## Cer with a 26:1 acyl chain

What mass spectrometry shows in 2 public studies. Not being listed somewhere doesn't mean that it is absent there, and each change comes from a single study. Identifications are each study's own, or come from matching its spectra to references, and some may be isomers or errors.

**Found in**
  epididymal adipose tissue (Mus musculus); 1 study
  cerebral cortex (Mus musculus); 1 study
  liver (Mus musculus); 1 study
  skeletal muscle (Mus musculus); 1 study